DTT/acetonitrile-treated serum from mice with malaria-associated ARDS at day 9 versus uninfected controls

Male DBA/2 mice infected with Plasmodium berghei ANKA that showed ARDS at necropsy on day 9 after infection were compared with uninfected mice. Before digestion, the serum was treated with dithiothreitol and acetonitrile to reduce albumin and other abundant disulfide-rich or large proteins.

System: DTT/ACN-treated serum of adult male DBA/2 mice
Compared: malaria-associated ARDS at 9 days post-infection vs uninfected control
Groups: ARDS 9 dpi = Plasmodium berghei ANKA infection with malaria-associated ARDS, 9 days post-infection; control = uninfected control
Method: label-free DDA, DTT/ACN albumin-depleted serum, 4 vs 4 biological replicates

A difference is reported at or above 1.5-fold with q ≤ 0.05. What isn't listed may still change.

Of 176 proteins compared, 35 were higher and 37 lower in “ARDS 9 dpi” than in “control”.

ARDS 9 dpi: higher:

| gene or accession | fold change |
| --- | --- |
| Saa2 | 300x |
| Saa1 | 170x |
| P01660 | 95x |
| Il18bp | 68x |
| P01664 | 64x |
| Psma5 | 56x |
| P01665 | 39x |
| Ighg2a | 38x |
| P01662 | 26x |
| Pla2g7 | 24x |
| P01670 | 23x |
| Igkc | 12x |
| Ighg2b | 11x |
| P06330 | 10x |
| Cd74 | 10x |
| Sod1 | 9.6x |
| P01646 | 9.5x |
| Orm2 | 8.5x |
| Grn | 7.1x |
| Habp2 | 6.7x |
| Acta1 | 5.8x |
| Igkv12-41 | 4.3x |
| P01638 | 4.2x |
| Igkv9-120 | 4.1x |
| P03987 | 4.1x |
| Orm1 | 3.9x |
| Itih3 | 3.8x |
| Serpina1d | 3.7x |
| Dkk3 | 3.4x |
| Actb | 3.4x |
| Hrg | 3.3x |
| Apod | 3x |
| Ca2 | 2.7x |
| Apoa4 | 2.6x |
| Ambp | 2.5x |

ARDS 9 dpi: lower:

| gene | fold change |
| --- | --- |
| Hp | 22x |
| Afm | 17x |
| Lum | 16x |
| Il1rap | 10x |
| C8b | 8.8x |
| Sod3 | 7.6x |
| Rbp4 | 6.7x |
| Pglyrp2 | 6.5x |
| Cpn2 | 5.6x |
| Ces1c | 5.4x |
| F10 | 5.4x |
| Serpind1 | 5.3x |
| C8a | 5.1x |
| Apoc4 | 5x |
| Itih1 | 4.7x |
| Klkb1 | 4.7x |
| Gpld1 | 4.4x |
| Apom | 4.4x |
| Pon1 | 4.1x |
| Gsn | 4.1x |
| Fga | 3.6x |
| H2-Q10 | 3.5x |
| Cpn1 | 3.5x |
| Apoc1 | 3.5x |
| F12 | 3.4x |
| Mug1 | 2.9x |
| Cfd | 2.7x |
| Plg | 2.7x |
| Cfi | 2.5x |
| Pzp | 2.3x |
| Vtn | 2x |
| C3 | 2x |
| Serpina1c | 2x |
| Apoe | 1.9x |
| Gc | 1.8x |

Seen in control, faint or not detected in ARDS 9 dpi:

| gene name | replicates detected |
| --- | --- |
| C1qa | 4/4 |
| Mbl2 | 4/4 |

Immunoglobulin chains dominate the increases, together with serum amyloid A1 and A2, IL-18-binding protein and proteasome subunit alpha-5. Haptoglobin, afamin and lumican are among the largest falls, and liver-derived proteins such as retinol-binding protein 4, coagulation factors X and XII, plasma kallikrein and paraoxonase 1 are also lower.